## NSF (Vesicle-fusing ATPase), Gallus gallus

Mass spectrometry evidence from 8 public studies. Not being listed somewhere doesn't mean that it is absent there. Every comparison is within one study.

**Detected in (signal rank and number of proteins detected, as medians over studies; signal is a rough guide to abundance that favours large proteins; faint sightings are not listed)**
* brain  rank 220 of 6300 (1 study)
* bursa of Fabricius (Gallus gallus with Reticuloendotheliosis virus)  rank 420 of 5600 (1 study)
* DT40 cells  rank 740 of 5100 (2 studies, 650 to 830)
* embryonic fibroblasts  rank 500 of 2300 (1 study)
* midbrain  rank 1200 of 5800 (1 study)
* chondrogenic micromass culture  rank 1400 of 5900 (1 study)
* liver  rank 1800 of 5300 (1 study)

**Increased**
* day 15 vs day 1 of chondrogenic culture, in chondrogenic micromass cultures from chicken embryonic limb bud chondroprogenitor cells: 1.5-fold (n=3)